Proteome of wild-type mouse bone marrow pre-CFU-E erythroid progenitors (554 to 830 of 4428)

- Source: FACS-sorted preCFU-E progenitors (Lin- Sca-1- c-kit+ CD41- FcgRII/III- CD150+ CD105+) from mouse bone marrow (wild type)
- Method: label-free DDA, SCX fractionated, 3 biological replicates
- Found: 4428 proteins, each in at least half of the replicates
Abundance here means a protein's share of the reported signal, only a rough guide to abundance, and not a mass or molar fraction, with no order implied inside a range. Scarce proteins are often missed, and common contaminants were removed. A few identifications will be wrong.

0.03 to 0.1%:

| symbol | protein name |
| --- | --- |
| Abcf1 | ATP-binding cassette sub-family F member 1 |
| Actr2 | Actin-related protein 2 |
| Alad | Delta-aminolevulinic acid dehydratase |
| Anxa5 | Annexin A5 |
| Capg | Macrophage-capping protein |
| Cdc42 | Cell division control protein 42 homolog |
| Cdk6 | Cyclin-dependent kinase 6 |
| Ehd1 | EH domain-containing protein 1 |
| Eif3m | Eukaryotic translation initiation factor 3 subunit M |
| Farsa | Phenylalanine--tRNA ligase alpha subunit |
| Gclm | Glutamate--cysteine ligase regulatory subunit |
| Glo1 | Lactoylglutathione lyase |
| Glud1 | Glutamate dehydrogenase 1, mitochondrial |
| Gspt1 | Eukaryotic peptide chain release factor GTP-binding subunit ERF3A |
| Gtf2i | General transcription factor II-I |
| Hsd17b10 | 3-hydroxyacyl-CoA dehydrogenase type-2 |
| Nup62 | Nuclear pore glycoprotein p62 |
| Pdhb | Pyruvate dehydrogenase E1 component subunit beta, mitochondrial |
| Pds5a | Sister chromatid cohesion protein PDS5 homolog A |
| Por | NADPH--cytochrome P450 reductase |
| Ppat | Amidophosphoribosyltransferase |
| Psmb1 | Proteasome subunit beta type-1 |
| Psmb7 | Proteasome subunit beta type-7 |
| Qars1 | Glutamine--tRNA ligase |
| Rnf213 | E3 ubiquitin-protein ligase RNF213 |
| Rpp40 | Ribonuclease P protein subunit p40 |
| Smarcc2 | SWI/SNF complex subunit SMARCC2 |
| Snrpa | U1 small nuclear ribonucleoprotein A |
| Srsf4 | Serine/arginine-rich splicing factor 4 |
| Sub1 | Activated RNA polymerase II transcriptional coactivator p15 |
| Thoc2 | THO complex subunit 2 |
| Top1 | DNA topoisomerase 1 |
| Usp7 | Ubiquitin carboxyl-terminal hydrolase 7 |
| Vdac3 | Non-selective voltage-gated ion channel VDAC3 |
| Yars1 | Tyrosine--tRNA ligase, cytoplasmic |

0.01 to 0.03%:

| gene name | name |
| --- | --- |
| Aars1 | Alanine--tRNA ligase, cytoplasmic |
| Acads | Short-chain specific acyl-CoA dehydrogenase, mitochondrial |
| Acot7 | Cytosolic acyl coenzyme A thioester hydrolase |
| Acsl5 | Long-chain-fatty-acid--CoA ligase 5 |
| Actr1a | Alpha-centractin |
| Adsl | Adenylosuccinate lyase |
| Aifm1 | Apoptosis-inducing factor 1, mitochondrial |
| Aimp1 | Aminoacyl tRNA synthase complex-interacting multifunctional protein 1 |
| Aimp2 | Aminoacyl tRNA synthase complex-interacting multifunctional protein 2 |
| Akr1a1 | Aldo-keto reductase family 1 member A1 |
| Aldh1a1 | Aldehyde dehydrogenase 1A1 |
| Alyref/Alyref2 | THO complex subunit 4 |
| Anxa6 | Annexin A6 |
| Anxa7 | Annexin A7 |
| Arcn1 | Coatomer subunit delta |
| Arid1a | AT-rich interactive domain-containing protein 1A |
| Arpc3 | Actin-related protein 2/3 complex subunit 3 |
| Asns | Asparagine synthetase [glutamine-hydrolyzing] |
| Atox1 | Copper transport protein ATOX1 |
| Atp2a2 | Sarcoplasmic/endoplasmic reticulum calcium ATPase 2 |
| Atp5me | ATP synthase F(0) complex subunit e, mitochondrial |
| Atxn2l | Ataxin-2-like protein |
| B2m | Beta-2-microglobulin |
| Banf1 | Barrier-to-autointegration factor |
| Baz1b | Tyrosine-protein kinase BAZ1B |
| Bclaf1 | Bcl-2-associated transcription factor 1 |
| Bzw1 | eIF5-mimic protein 2 |
| Cdk1 | Cyclin-dependent kinase 1 |
| Chordc1 | Cysteine and histidine-rich domain-containing protein 1 |
| Clic4 | Chloride intracellular channel protein 4 |
| Cluh | Clustered mitochondria protein homolog |
| Cmpk1 | UMP-CMP kinase |
| Cndp2 | Cytosolic non-specific dipeptidase |
| Copb1 | Coatomer subunit beta |
| Copb2 | Coatomer subunit beta' |
| Coro1a | Coronin-1A |
| Cotl1 | Coactosin-like protein |
| Cox6b1 | Cytochrome c oxidase subunit 6B1 |
| Cox6c | Cytochrome c oxidase subunit 6C |
| Cpox | Oxygen-dependent coproporphyrinogen-III oxidase, mitochondrial |
| Cpsf6 | Cleavage and polyadenylation specificity factor subunit 6 |
| Crip1 | Cysteine-rich protein 1 |
| Csde1 | Cold shock domain-containing protein E1 |
| Csk | Tyrosine-protein kinase CSK |
| Csnk2a1 | Casein kinase II subunit alpha |
| Csnk2b | Casein kinase II subunit beta |
| Csrp1 | Cysteine and glycine-rich protein 1 |
| Cstf2 | Cleavage stimulation factor subunit 2 |
| Ctcf | Transcriptional repressor CTCF |
| Dazap1 | DAZ-associated protein 1 |
| Dbnl | Drebrin-like protein |
| Ddost | Dolichyl-diphosphooligosaccharide--protein glycosyltransferase 48 kDa subunit |
| Ddx18 | ATP-dependent RNA helicase DDX18 |
| Ddx19a | ATP-dependent RNA helicase DDX19A |
| Ddx23 | Probable ATP-dependent RNA helicase DDX23 |
| Ddx42 | ATP-dependent RNA helicase DDX42 |
| Ddx6 | Probable ATP-dependent RNA helicase DDX6 |
| Dlat | Dihydrolipoyllysine-residue acetyltransferase component of pyruvate dehydrogenase complex, mitochondrial |
| Dld | Dihydrolipoyl dehydrogenase, mitochondrial |
| Dlst | Dihydrolipoyllysine-residue succinyltransferase component of 2-oxoglutarate dehydrogenase complex, mitochondrial |
| Dnajc7 | DnaJ homolog subfamily C member 7 |
| Dnajc8 | DnaJ homolog subfamily C member 8 |
| Dnajc9 | DnaJ homolog subfamily C member 9 |
| Dpp3 | Dipeptidyl peptidase 3 |
| Eci1 | Enoyl-CoA delta isomerase 1, mitochondrial |
| Eif1b | Eukaryotic translation initiation factor 1b |
| Eif2a | Eukaryotic translation initiation factor 2A |
| Eif3e | Eukaryotic translation initiation factor 3 subunit E |
| Eif3f | Eukaryotic translation initiation factor 3 subunit F |
| Eif3h | Eukaryotic translation initiation factor 3 subunit H |
| Eif4e | Eukaryotic translation initiation factor 4E |
| Eif4g2 | Eukaryotic translation initiation factor 4 gamma 2 |
| Eif5 | Eukaryotic translation initiation factor 5 |
| Eif5b | Eukaryotic translation initiation factor 5B |
| Elac2 | Zinc phosphodiesterase ELAC protein 2 |
| Esyt1 | Extended synaptotagmin-1 |
| Etf1 | Eukaryotic peptide chain release factor subunit 1 |
| Ewsr1 | RNA-binding protein EWS |
| Ezr | Ezrin |
| Fau | Ubiquitin-like FUBI-ribosomal protein eS30 fusion protein |
| Fkbp3 | Peptidyl-prolyl cis-trans isomerase FKBP3 |
| Fth1 | Ferritin heavy chain |
| G6pdx | Glucose-6-phosphate 1-dehydrogenase X |
| Ganab | Neutral alpha-glucosidase AB |
| Gars1 | Glycine--tRNA ligase |
| Gatd3 | Glutamine amidotransferase-like class 1 domain-containing protein 3, mitochondrial |
| Gatm | Glycine amidinotransferase, mitochondrial |
| Gcn1 | Stalled ribosome sensor GCN1 |
| Glod4 | Glyoxalase domain-containing protein 4 |
| Gmfb | Glia maturation factor beta |
| Gmfg | Glia maturation factor gamma |
| Gnl3 | Guanine nucleotide-binding protein-like 3 |
| Gstm5 | Glutathione S-transferase Mu 5 |
| Gtpbp4 | GTP-binding protein 4 |
| H2-D1/H2-L | H-2 class I histocompatibility antigen, D-B alpha chain |
| H2-K1 | H-2 class I histocompatibility antigen, K-B alpha chain |
| Hadhb | Trifunctional enzyme subunit beta, mitochondrial |
| Hars1 | Histidine--tRNA ligase, cytoplasmic |
| Hdac2 | Histone deacetylase 2 |
| Hdlbp | Vigilin |
| Hmbs | Porphobilinogen deaminase |
| Hnrnpll | Heterogeneous nuclear ribonucleoprotein L-like |
| Hsd17b4 | Peroxisomal multifunctional enzyme type 2 |
| Ibtk | Inhibitor of Bruton tyrosine kinase |
| Ide |  |
| Idh3a | Isocitrate dehydrogenase [NAD] subunit alpha, mitochondrial |
| Idh3b | Isocitrate dehydrogenase |
| Idh3g | Isocitrate dehydrogenase [NAD] subunit gamma 1, mitochondrial |
| Isyna1 | Inositol-3-phosphate synthase 1 |
| Kdm1a | Lysine-specific histone demethylase 1A |
| Kpna2 | Importin subunit alpha-1 |
| Lap3 | Cytosol aminopeptidase |
| Lbr | Delta(14)-sterol reductase LBR |
| Lmnb2 | Lamin-B2 |
| Lonp1 | Lon protease homolog, mitochondrial |
| Luc7l2 | Putative RNA-binding protein Luc7-like 2 |
| Lyar | Cell growth-regulating nucleolar protein |
| Mapk1 | Mitogen-activated protein kinase 1 |
| Mars1 | Methionine--tRNA ligase, cytoplasmic |
| Mbnl1 | Muscleblind like splicing regulator 1 |
| Me2 | NAD-dependent malic enzyme, mitochondrial |
| Mogs | Mannosyl-oligosaccharide glucosidase |
| Mrpl12 | Large ribosomal subunit protein bL12m |
| Msh2 | DNA mismatch repair protein Msh2 |
| Msh6 | DNA mismatch repair protein Msh6 |
| Mta2 | Metastasis-associated protein MTA2 |
| Mtap | S-methyl-5'-thioadenosine phosphorylase |
| Mtco2 | Cytochrome c oxidase subunit 2 |
| Mtrex | Exosome RNA helicase MTR4 |
| Myh10 | Myosin-10 |
| Myh4 | Myosin-4 |
| Myl12a | Myosin, light chain 12A, regulatory, non-sarcomeric |
| Naa15 | N-alpha-acetyltransferase 15, NatA auxiliary subunit |
| Nans | N-acetylneuraminate-9-phosphate synthase |
| Nars1 | Asparagine--tRNA ligase, cytoplasmic |
| Ndufv1 | NADH dehydrogenase [ubiquinone] flavoprotein 1, mitochondrial |
| Nedd4 | E3 ubiquitin-protein ligase NEDD4 |
| Nhp2 | H/ACA ribonucleoprotein complex subunit 2 |
| Nme1 | Nucleoside diphosphate kinase A |
| Nsfl1c | NSFL1 cofactor p47 |
| Nucb1 | Nucleobindin-1 |
| Nup155 | Nuclear pore complex protein Nup155 |
| Nup93 | Nuclear pore complex protein Nup93 |
| Nutf2 | Nuclear transport factor 2 |
| Nxf1 | Nuclear RNA export factor 1 |
| Ogt | UDP-N-acetylglucosamine--peptide N-acetylglucosaminyltransferase 110 kDa subunit |
| Ola1 | Obg-like ATPase 1 |
| Otub1 | Ubiquitin thioesterase OTUB1 |
| Oxct1 | Succinyl-CoA:3-ketoacid coenzyme A transferase 1, mitochondrial |
| Paat | ATPase PAAT |
| Pabpc4 | Polyadenylate-binding protein |
| Pabpn1 | Polyadenylate-binding protein 2 |
| Pafah1b1 | Platelet-activating factor acetylhydrolase IB subunit beta |
| Pdcd6ip | Programmed cell death 6-interacting protein |
| Pds5b | Sister chromatid cohesion protein PDS5 homolog B |
| Pgam1 | Phosphoglycerate mutase 1 |
| Pgm2 | Phosphopentomutase |
| Pml | Protein PML |
| Pola1 | DNA polymerase alpha catalytic subunit |
| Pold1 | DNA polymerase delta catalytic subunit |
| Poldip3 | Polymerase delta-interacting protein 3 |
| Polr2a | DNA-directed RNA polymerase II subunit RPB1 |
| Ppm1g | Protein phosphatase 1G |
| Prkcsh | Glucosidase 2 subunit beta |
| Prps1 | Ribose-phosphate pyrophosphokinase 1 |
| Prrc2c | Protein PRRC2C |
| Psap | Prosaposin |
| Psat1 | Phosphoserine aminotransferase |
| Psmb4 | Proteasome subunit beta type-4 |
| Psmb8 | Proteasome subunit beta type-8 |
| Psmc1 | 26S proteasome regulatory subunit 4 |
| Psmc4 | 26S proteasome regulatory subunit 6B |
| Psmd12 | 26S proteasome non-ATPase regulatory subunit 12 |
| Psmd13 | 26S proteasome non-ATPase regulatory subunit 13 |
| Psmd5 | 26S proteasome non-ATPase regulatory subunit 5 |
| Psmd6 | 26S proteasome non-ATPase regulatory subunit 6 |
| Psme2 | Proteasome activator complex subunit 2 |
| Ptpa | Serine/threonine-protein phosphatase 2A activator |
| Qdpr | Dihydropteridine reductase |
| Rab11b/Rab11a | Ras-related protein Rab-11B |
| Rac1/Rac3 | Ras-related C3 botulinum toxin substrate 1 |
| Rad23b | UV excision repair protein RAD23 homolog B |
| Rbm14 | RNA-binding protein 14 |
| Rbm3 | RNA-binding protein 3 |
| Rbm8a | RNA-binding protein 8A |
| Rdx | Radixin |
| Rpa3 | Replication protein A 14 kDa subunit |
| Rpia | Ribose-5-phosphate isomerase |
| Rpn2 | Dolichyl-diphosphooligosaccharide--protein glycosyltransferase subunit 2 |
| Rprd1b | Regulation of nuclear pre-mRNA domain-containing protein 1B |
| Rps27l | Small ribosomal subunit protein eS27-like |
| Rps28 | Small ribosomal subunit protein eS28 |
| Rps29 | Small ribosomal subunit protein uS14 |
| Rrbp1 | Ribosome-binding protein 1 |
| Rsu1 | Ras suppressor protein 1 |
| RTRAF | RNA transcription, translation and transport factor protein |
| Safb | Scaffold attachment factor B1 |
| Sars1 | Serine--tRNA ligase, cytoplasmic |
| Septin2 | Septin-2 |
| Septin9 | Septin-9 |
| Sf3b2 | Splicing factor 3B subunit 2 |
| Sfxn1 | Sideroflexin-1 |
| Shmt1 | Serine hydroxymethyltransferase, cytosolic |
| Smarce1 | SWI/SNF-related matrix-associated actin-dependent regulator of chromatin subfamily E member 1 |
| Smu1 | WD40 repeat-containing protein SMU1 |
| Snrnp70 | U1 small nuclear ribonucleoprotein 70 kDa |
| Snrpb/Snrpn | Small nuclear ribonucleoprotein-associated protein B |
| Snrpf | Small nuclear ribonucleoprotein F |
| Snx5 | Sorting nexin-5 |
| Sod2 | Superoxide dismutase [Mn], mitochondrial |
| Son | Protein SON |
| Sord | Sorbitol dehydrogenase |
| Sri | Sorcin |
| Srp68 | Signal recognition particle subunit SRP68 |
| Srp72 | Signal recognition particle subunit SRP72 |
| Srrm1 | Serine/arginine repetitive matrix protein 1 |
| Srsf11 | Serine and arginine-rich splicing factor 11 |
| Srsf6 | Serine/arginine-rich splicing factor 6 |
| Stat1 | Signal transducer and activator of transcription 1 |
| Stom | Stomatin |
| Sucla2 | Succinate--CoA ligase [ADP-forming] subunit beta, mitochondrial |
| Suclg1 | Succinate--CoA ligase [ADP/GDP-forming] subunit alpha, mitochondrial |
| Supt5h | Transcription elongation factor SPT5 |
| Tfrc | Transferrin receptor protein 1 |
| Thumpd1 | THUMP domain-containing protein 1 |
| Timm13 | Mitochondrial import inner membrane translocase subunit Tim13 |
| Tnpo1 | Transportin-1 |
| Tra2b | Transformer-2 protein homolog beta |
| Trappc8 | Trafficking protein particle complex 8 |
| Ttll12 | Tubulin--tyrosine ligase-like protein 12 |
| Ube2d3 | Ubiquitin-conjugating enzyme E2 D3 |
| Ube2v1 | Ubiquitin-conjugating enzyme E2 variant 1 |
| Ubtf | Nucleolar transcription factor 1 |
| Uchl3/Uchl4 | Ubiquitin carboxyl-terminal hydrolase isozyme L3 |
| Uggt1 | UDP-glucose:glycoprotein glucosyltransferase 1 |
| Urod | Uroporphyrinogen decarboxylase |
| Usp14 | Ubiquitin carboxyl-terminal hydrolase 14 |
| Usp15 | Ubiquitin carboxyl-terminal hydrolase 15 |
| Vps35 | Vacuolar protein sorting-associated protein 35 |
| Vrk1 | Serine/threonine-protein kinase VRK1 |
| Wdr5 | WD repeat-containing protein 5 |
| Xpo1 | Exportin-1 |